Title: Canis lupus PI4KA, Phosphatidylinositol 4-kinase alpha

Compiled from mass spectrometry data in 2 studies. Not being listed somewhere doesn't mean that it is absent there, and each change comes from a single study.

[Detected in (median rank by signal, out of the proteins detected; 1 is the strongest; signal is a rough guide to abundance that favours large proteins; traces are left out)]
* endothelial colony-forming cells — rank 1400 of 7200 (1 study)

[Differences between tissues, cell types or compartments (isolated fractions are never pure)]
* pooled cerebrospinal fluid from dogs; SEC fraction 3 (EV-enriched) vs intact CSF: 57x higher (n=3)
* pooled cerebrospinal fluid from dogs; SEC fraction 3 vs SEC fraction 5: 60x higher (n=3)